Mus musculus Nme1 – Nucleoside diphosphate kinase A [P15532] (entries 1 to 259 of 518)

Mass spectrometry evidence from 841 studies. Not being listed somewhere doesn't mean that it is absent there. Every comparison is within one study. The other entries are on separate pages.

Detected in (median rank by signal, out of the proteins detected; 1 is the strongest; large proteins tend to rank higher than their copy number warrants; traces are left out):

blood myeloid cells; rank 7 of 6000 (1 study)
intestinal dendritic cells; rank 4 of 580 (1 study)
pluripotent stem cells; rank 18 of 7000 (1 study)
primary neurons; rank 26 of 5000 (2 studies, 8 to 43)
C2C12 cells; rank 30 of 6100 (2 studies, 13 to 46)
neuroblastoma tumor; rank 39 of 8200 (2 studies, 38 to 40)
pancreatic cancer cells; rank 39 of 7100 (1 study)
bone marrow inflammatory monocytes; rank 41 of 6700 (1 study)
Pfa1 embryonic fibroblasts; rank 22 of 1900 (1 study)
splenic CD4+ T cells; rank 21 of 1700 (1 study)
MIN6 cells; rank 47 of 8300 (1 study)
MPC3 cells; rank 26 of 2500 (1 study)
Hepa 1-6 cells; rank 42 of 6100 (2 studies, 18 to 67)
spermatocytes; rank 46 of 7000 (1 study)
spinal cord macrophages; rank 62 of 8400 (1 study)
3T3-L1 adipocytes; rank 37 of 3000 (1 study)
cultured microglia; rank 58 of 7000 (1 study)
large intestine; rank 60 of 7300 (1 study)
natural killer cells; rank 49 of 4600 (2 studies, 16 to 82)
RIL-175 cells; rank 32 of 1900 (1 study)
C2C12 myoblasts; rank 31 of 1700 (1 study)
renal proximal tubule cells; rank 34 of 2000 (1 study)
splenic marginal zone B cells; rank 59 of 4900 (1 study)
pancreas; rank 71 of 7000 (3 studies, 44 to 170)
marginal zone B cells; rank 60 of 4900 (1 study)
midbrain; rank 66 of 5100 (1 study)
stomach; rank 82 of 7700 (3 studies, 81 to 110)
cultured hippocampal neurons; rank 63 of 4400 (1 study)
hematopoietic progenitor cells; rank 82 of 6600 (1 study)
IMG microglial cells; rank 90 of 7700 (2 studies, 87 to 94)
hepatoma cells; rank 96 of 8600 (1 study)
mast cells; rank 85 of 6600 (1 study)
bone marrow pro/pre-B cells; rank 68 of 4200 (1 study)
gonadal adipose tissue; rank 94 of 6400 (1 study)
cancer-associated fibroblasts; rank 88 of 5500 (1 study)
brainstem; rank 86 of 5000 (2 studies, 62 to 110)
hypothalamus; rank 82 of 3600 (8 studies, middle half 60 to 140)
embryonic cerebral cortex; rank 110 of 6200 (2 studies, 38 to 180)
spinal cord neural stem cells; rank 100 of 5400 (1 study)
adipose tissue; rank 110 of 6500 (1 study)
spinal cord; rank 81 of 3300 (5 studies, 63 to 300)
BMA3.1A7 cells; rank 110 of 5500 (1 study)
primary myoblasts; rank 110 of 5000 (2 studies, 16 to 200)
mammary tumor cells; rank 86 of 2800 (2 studies, 37 to 130)
colon (Mus musculus with Citrobacter rodentium); rank 110 of 4700 (1 study)
bone marrow; rank 130 of 6200 (3 studies, 41 to 530)
ear dermis; rank 76 of 2000 (1 study)
back skin dermis; rank 76 of 1900 (1 study)
intestinal epithelial cells; rank 160 of 7300 (1 study)
activated T cells; rank 90 of 2300 (1 study)
gonadal white adipocytes; rank 170 of 7600 (1 study)
nucleus pulposus; rank 130 of 4300 (1 study)
medial prefrontal cortex; rank 98 of 2400 (1 study)
intestinal organoids; rank 140 of 4600 (3 studies, 130 to 150)
submandibular gland; rank 130 of 3900 (1 study)
TtT/GF cells; rank 93 of 2000 (1 study)
granulosa cells; rank 120 of 3200 (1 study)
frontal cortex; rank 140 of 4200 (3 studies, 14 to 580)
immortalized macrophages; rank 130 of 3400 (2 studies, 2 to 260)
cortico-hippocampal neurons; rank 140 of 3800 (1 study)
Neuro-2a cells; rank 170 of 5200 (4 studies, 25 to 530)
spleen; rank 190 of 6300 (12 studies, middle half 63 to 260)
hippocampal neurons; rank 200 of 7300 (2 studies, 130 to 270)
BV-2 cells; rank 190 of 6200 (3 studies, 36 to 470)
fetal liver HSPCs; rank 150 of 3800 (1 study)
thoracic aorta; rank 170 of 4400 (2 studies, 120 to 210)
sublingual gland; rank 160 of 3900 (1 study)
pancreatic islets; rank 200 of 5900 (5 studies, 19 to 410)
spinal cord stem cell cultures; rank 180 of 4900 (1 study)
lung tumor; rank 180 of 5000 (2 studies, 130 to 240)
Th2 cells; rank 220 of 7200 (2 studies, 43 to 410)
cerebellum; rank 170 of 3600 (11 studies, middle half 140 to 380)
quadriceps muscle; rank 180 of 4200 (2 studies, 89 to 280)
corpus callosum; rank 200 of 5100 (2 studies, 190 to 210)
ventral tegmental area; rank 170 of 3200 (1 study)
cochlea; rank 100 of 1300 (1 study)
T-cell blasts; rank 190 of 4100 (1 study)
blastocyst; rank 200 of 4300 (4 studies, 120 to 910)
brain; rank 200 of 4400 (42 studies, middle half 120 to 750)
neural retina; rank 240 of 6200 (2 studies, 200 to 290)
induced regulatory T cells; rank 190 of 3800 (1 study)
lung adenocarcinoma cells; rank 230 of 5500 (1 study)
ventral mesencephalon; rank 120 of 1500 (1 study)
small cell lung cancer cells; rank 250 of 5700 (1 study)
muscle; rank 190 of 3500 (1 study)
small intestine; rank 250 of 6000 (2 studies, 74 to 430)
Paneth cells; rank 220 of 4600 (1 study)
microglia; rank 250 of 5600 (10 studies, middle half 160 to 760)
round spermatids; rank 260 of 6100 (2 studies, 82 to 440)
activated splenocytes; rank 240 of 5000 (1 study)
γδT17 cells; rank 260 of 6100 (1 study)
thymus; rank 300 of 7800 (3 studies, 290 to 340)
nucleus accumbens; rank 140 of 1700 (4 studies, 110 to 710)
Paneth cells (Mus musculus with Salmonella enterica); rank 230 of 4600 (1 study)
pre-B cells; rank 190 of 3000 (2 studies, 140 to 240)
type II pneumocytes; rank 140 of 1600 (1 study)
neural stem cells; rank 210 of 3600 (4 studies, 82 to 830)
prostate; rank 200 of 3100 (2 studies, 58 to 340)
pancreatic cancer organoids; rank 260 of 5100 (1 study)
RAW264.7 cells; rank 250 of 4900 (5 studies, 74 to 530)
activated B cells; rank 320 of 7800 (2 studies, 270 to 370)
dentate gyrus granule cell layer; rank 220 of 3700 (1 study)
NIH-3T3 cells; rank 240 of 4100 (10 studies, middle half 170 to 390)
CD8+ T cells; rank 300 of 6100 (14 studies, middle half 160 to 800)
cortex; rank 220 of 3400 (4 studies, 66 to 810)
cytotoxic T cells; rank 320 of 6600 (5 studies, 69 to 400)
calvarial osteoblasts; rank 270 of 4800 (1 study)
naive CD4+ T cells; rank 190 of 2300 (2 studies, 100 to 280)
hippocampal CA pyramidal cell layer; rank 240 of 3800 (1 study)
medial forebrain bundle; rank 150 of 1500 (1 study)
cecum; rank 260 of 4200 (1 study)
hippocampus; rank 260 of 4100 (44 studies, middle half 130 to 510)
cortical neurons; rank 280 of 4700 (7 studies, 77 to 880)
embryonic fibroblasts; rank 290 of 4700 (23 studies, middle half 180 to 410)
Hoxb8-derived macrophages; rank 300 of 5100 (2 studies, 37 to 570)
neural progenitor cells; rank 210 of 2400 (3 studies, 43 to 360)
MEF cells; rank 310 of 5100 (1 study)
cerebral cortex; rank 290 of 4400 (16 studies, middle half 160 to 690)
cone photoreceptors; rank 150 of 1100 (1 study)
jejunum; rank 300 of 4500 (4 studies, 8 to 1200)
cardiac outflow tract; rank 350 of 6200 (1 study)
immortalized bone marrow-derived macrophages; rank 290 of 4400 (5 studies, 15 to 470)
morula; rank 220 of 2400 (4 studies, 140 to 600)
hepatocellular carcinoma tumor; rank 150 of 1100 (1 study)
caudate putamen; rank 170 of 1500 (1 study)
ovary; rank 370 of 6900 (2 studies, 100 to 640)
muscle satellite cells; rank 240 of 2700 (1 study)
testis; rank 330 of 5200 (7 studies, 60 to 770)
bEnd.3 cells; rank 350 of 5300 (2 studies, 24 to 680)
pericytes; rank 350 of 5000 (1 study)
spleen B cells; rank 380 of 5900 (2 studies, 74 to 690)
CD4+ T cells; rank 410 of 6600 (8 studies, middle half 64 to 1000)
peripheral nerve; rank 280 of 2900 (1 study)
subcutaneous white adipose tissue; rank 390 of 5900 (2 studies, 120 to 670)
striatum; rank 350 of 4700 (11 studies, middle half 150 to 450)
sperm; rank 340 of 4200 (3 studies, 110 to 700)
C2C12 myotubes; rank 320 of 3800 (3 studies, 77 to 430)
mini-oocytes; rank 410 of 6000 (1 study)
skeletal muscle endothelial cells; rank 150 of 810 (1 study)
lens; rank 300 of 3100 (2 studies, 220 to 370)
intestinal crypts; rank 340 of 3800 (2 studies, 330 to 340)
amniotic fluid; rank 130 of 530 (1 study)
J774A.1 cells; rank 430 of 5900 (1 study)
CLU177 cells; rank 360 of 4100 (1 study)
Pfa1 cells; rank 360 of 4100 (1 study)
tenocytes; rank 460 of 6200 (1 study)
neocortex; rank 420 of 5100 (1 study)
embryonic stem cells; rank 410 of 4900 (25 studies, middle half 160 to 540)
cortical neurons (Mus musculus with West Nile virus); rank 410 of 4800 (1 study)
diaphragm; rank 460 of 6100 (1 study)
bone marrow-derived macrophages; rank 390 of 4300 (12 studies, middle half 260 to 840)
LM3 cells; rank 460 of 5800 (1 study)
gastrocnemius muscle; rank 390 of 4100 (3 studies, 78 to 780)
PMJ2-R cells; rank 120 of 370 (1 study)
saliva; rank 320 of 2700 (1 study)
bronchoalveolar lavage fluid; rank 280 of 1900 (2 studies, 200 to 360)
GT1-7 cells; rank 390 of 3700 (1 study)
retina; rank 370 of 3000 (16 studies, middle half 200 to 510)
colon crypt stem cells; rank 270 of 1600 (1 study)
cerebral microvessels; rank 320 of 2300 (1 study)
monocytic MDSCs; rank 300 of 1900 (1 study)
lung endothelial cells; rank 210 of 900 (1 study)
leukemia stem cells; rank 530 of 6100 (2 studies, 140 to 930)
liver-recruited macrophages; rank 470 of 4600 (1 study)
oocytes; rank 420 of 3600 (4 studies, 86 to 1600)
brown adipose tissue; rank 410 of 3300 (9 studies, middle half 160 to 710)
Hoxb8 progenitor cells; rank 490 of 4800 (1 study)
Th17 cells; rank 400 of 3100 (1 study)
colon; rank 420 of 3400 (11 studies, middle half 200 to 830)
Renca cells; rank 220 of 920 (1 study)
colon absorptive progenitor cells; rank 300 of 1600 (1 study)
lung; rank 560 of 5700 (19 studies, middle half 310 to 860)
epididymal white adipose tissue; rank 510 of 4600 (4 studies, 400 to 600)
tear fluid; rank 270 of 1300 (2 studies, 180 to 360)
olfactory bulb; rank 540 of 5200 (2 studies, 120 to 960)
gastruloids; rank 550 of 5000 (1 study)
kidney tubules; rank 610 of 6100 (2 studies, 580 to 630)
head; rank 600 of 5800 (1 study)
colon enterocytes; rank 310 of 1500 (1 study)
kidney; rank 580 of 5100 (27 studies, middle half 200 to 1100)
MutuDC cells; rank 650 of 6400 (1 study)
kidney glomerulus; rank 760 of 8800 (1 study)
RAW264.7 cells (Mus musculus with Streptococcus suis); rank 440 of 2800 (1 study)
sciatic nerve; rank 480 of 3300 (3 studies, 210 to 900)
heart endothelial cells; rank 240 of 820 (1 study)
astrocytes; rank 710 of 6800 (2 studies, 340 to 1100)
iKras PDAC cells; rank 620 of 5100 (1 study)
hippocampal graft (Homo sapiens with Mus musculus); rank 760 of 7600 (1 study)
skeletal muscle; rank 500 of 3200 (12 studies, middle half 91 to 680)
liver; rank 590 of 4400 (86 studies, middle half 290 to 860)
colon secretory progenitor cells; rank 300 of 1100 (1 study)
muscle-tendon junction; rank 520 of 3400 (1 study)
prefrontal cortex; rank 700 of 6200 (3 studies, 100 to 2700)
LSK hematopoietic stem and progenitor cells; rank 350 of 1500 (1 study)
tibialis anterior muscle; rank 400 of 2000 (3 studies, 77 to 510)
glomerulus; rank 590 of 4200 (5 studies, 330 to 1500)
Y1 cells; rank 550 of 3400 (1 study)
8-cell embryo; rank 460 of 2400 (3 studies, 300 to 1200)
alveolar macrophages; rank 600 of 4000 (1 study)
CT26 cells; rank 440 of 2100 (1 study)
brain interstitial fluid; rank 220 of 510 (1 study)
Hoxb8-derived neutrophils; rank 630 of 3900 (1 study)
alveolar type 2 cells; rank 630 of 3700 (1 study)
intestine; rank 800 of 6000 (4 studies, 67 to 2500)
preCFU-E bone marrow progenitors; rank 700 of 4400 (1 study)
glomeruli; rank 1000 of 9700 (1 study)
tendon; rank 580 of 3000 (2 studies, 430 to 730)
motor cortex; rank 490 of 2100 (1 study)
soleus muscle; rank 570 of 2700 (7 studies, 91 to 1000)
osteoclasts; rank 640 of 3400 (1 study)
cortical cultures; rank 730 of 4200 (1 study)
hepatocytes; rank 650 of 3300 (5 studies, 180 to 1200)
blood progenitor cells; rank 1000 of 8300 (1 study)
skin; rank 600 of 2600 (4 studies, 64 to 1400)
blood plasma; rank 420 of 1300 (4 studies, 240 to 680)
cortical cultures (Mus musculus with Human alphaherpesvirus 1); rank 760 of 4100 (1 study)
Ba/F3 cells; rank 780 of 4300 (2 studies, 640 to 920)
bone marrow-derived dendritic cells (Mus musculus with Murine coronavirus); rank 600 of 2600 (1 study)
visceral adipose tissue; rank 950 of 6300 (2 studies, 60 to 1800)
muscle stem cells; rank 920 of 5900 (2 studies, 330 to 1500)
oocytes and preimplantation embryos; rank 620 of 2600 (1 study)
bone marrow monocytes; rank 780 of 4100 (1 study)
cortical GFP-negative cells; rank 770 of 3900 (2 studies, 520 to 1000)
B16-F10 cells; rank 1100 of 7400 (1 study)
bone marrow-derived macrophages (Mus musculus with Mycobacterium avium); rank 570 of 2100 (1 study)
kidney cortex; rank 510 of 1700 (1 study)
heart; rank 740 of 3400 (25 studies, middle half 260 to 1400)
mIMCD-3 cells; rank 900 of 5100 (2 studies, 800 to 1000)
bone marrow stromal cells; rank 360 of 800 (1 study)
spermatogonia; rank 990 of 5900 (2 studies, 30 to 2000)
bone marrow-derived dendritic cells; rank 690 of 2900 (2 studies, 590 to 800)
embryo; rank 980 of 5700 (1 study)
retinal progenitor cells; rank 900 of 4700 (1 study)
cecal contents (microbial community with Mus musculus); rank 570 of 1800 (1 study)
colon epithelial cells; rank 920 of 4700 (5 studies, 240 to 1800)
preMegE bone marrow progenitors; rank 870 of 4200 (1 study)
small mesenteric artery; rank 450 of 1100 (1 study)
brain endothelial cells; rank 830 of 3700 (6 studies, 230 to 1500)
reprogrammed hepatocytes; rank 860 of 3800 (1 study)
preosteoclasts; rank 1000 of 5600 (1 study)
colon tuft cells; rank 400 of 830 (1 study)
forebrain; rank 600 of 1800 (1 study)
suprachiasmatic nucleus; rank 550 of 1500 (1 study)
T cells; rank 1000 of 5100 (4 studies, 240 to 2000)
aorta; rank 910 of 4000 (4 studies, 89 to 2500)
metaphase II oocytes; rank 580 of 1600 (1 study)
B cells; rank 1200 of 6000 (3 studies, 87 to 5200)
AML cells; rank 1100 of 5600 (1 study)
peritoneal macrophages; rank 1200 of 6800 (1 study)
naive CD8+ T cells; rank 1000 of 4700 (2 studies, 650 to 1400)
subcutaneous adipose tissue; rank 1200 of 6200 (2 studies, 66 to 2300)
heart left ventricle; rank 900 of 3500 (4 studies, 750 to 3300)
spleen T cells; rank 890 of 3300 (1 study)
cardiac endothelial cells; rank 720 of 2100 (1 study)
right ventricle; rank 1100 of 4800 (4 studies, 180 to 2900)
ascites; rank 600 of 1500 (2 studies, 540 to 660)
blood serum; rank 450 of 840 (3 studies, 290 to 500)
4-cell embryo; rank 710 of 2000 (3 studies, 400 to 1300)
back skin; rank 940 of 3600 (1 study)